== CD630_08650 – Protein-ADP-ribose hydrolase, Clostridioides difficile ==

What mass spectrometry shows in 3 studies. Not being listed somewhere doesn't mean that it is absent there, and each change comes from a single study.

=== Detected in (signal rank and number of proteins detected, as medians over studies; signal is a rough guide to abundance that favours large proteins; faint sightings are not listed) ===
• cultured cells (Clostridioides difficile with Agathobacter rectalis) | rank 330 of 1700 (1 study)
• cultured cells | rank 580 of 1700 (2 studies, 300 to 860)

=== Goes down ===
• spores of Clostridioides difficile 630 vs vegetative cells of Clostridioides difficile 630 grown in culture | spores vs vegetative cells | 3.5× (n=3)